**RH26533p (Dmel\CG31769) in Drosophila melanogaster**

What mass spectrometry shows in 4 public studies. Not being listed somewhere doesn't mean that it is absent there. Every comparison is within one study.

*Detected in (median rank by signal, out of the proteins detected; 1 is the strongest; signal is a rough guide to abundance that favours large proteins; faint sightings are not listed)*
  head — no. 2700 of 5100 (2 studies, 2200 to 3200)

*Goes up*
  POLγ exonuclease-deficient mtDNA mutator vs tamas wild-type control, in whole third instar Drosophila melanogaster larvae: 1.8× (n=4)
  Lsp2 knockdown vs control, in Drosophila melanogaster prepupae: 1.8× (n=6)

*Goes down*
  heterozygous atg2 mutation vs mtDNA mutator alone, in whole third instar Drosophila melanogaster larvae: 1.5× (n=4)